NCP1 NADPH--cytochrome P450 reductase in Candida albicans [A0A1D8PLR7]

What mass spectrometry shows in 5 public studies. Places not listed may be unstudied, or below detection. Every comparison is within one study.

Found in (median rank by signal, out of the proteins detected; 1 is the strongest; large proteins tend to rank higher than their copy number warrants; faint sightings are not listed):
cultured cells | rank 830 of 3600 (3 studies, 800 to 1000)
bone marrow-derived macrophages (Mus musculus with Candida albicans) | rank 2100 of 9300 (1 study)

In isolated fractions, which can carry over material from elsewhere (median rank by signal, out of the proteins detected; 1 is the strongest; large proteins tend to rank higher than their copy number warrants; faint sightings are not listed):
cultured cells, mitochondria | rank 250 of 2000 (1 study)

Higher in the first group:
Lee medium vs YNB minimal medium [Candida albicans SC5314 cells]: 2.3-fold (n=4)